Phosphosite changes in human MM.1S myeloma cells after 10 nM carfilzomib for 24 hours

MM.1S is a human multiple myeloma cell line. Carfilzomib irreversibly blocks the proteasome, and at a low dose it causes milder stress than at higher doses. Cells were treated with 10 nM carfilzomib or DMSO for 24 hours, and phosphopeptides were compared using SILAC labelling.

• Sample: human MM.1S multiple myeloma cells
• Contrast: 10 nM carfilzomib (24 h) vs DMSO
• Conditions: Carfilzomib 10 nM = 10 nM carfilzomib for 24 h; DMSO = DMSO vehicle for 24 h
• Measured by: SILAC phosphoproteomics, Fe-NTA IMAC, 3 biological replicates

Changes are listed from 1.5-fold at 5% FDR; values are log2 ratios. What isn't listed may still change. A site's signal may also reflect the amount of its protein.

Of 2286 phosphorylation sites compared, 1 was higher and none lower in “Carfilzomib 10 nM” than in “DMSO”.

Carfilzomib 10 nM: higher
• HSPB1 S82 Heat shock protein beta-1 [P04792]	+5.5, 3/3 agree

Ser82 of the small heat shock protein HSPB1 (HSP27) rises; this site is phosphorylated by the p38–MAPKAPK2 stress pathway. Proteasome inhibitors trigger a heat shock-like response, which fits this change.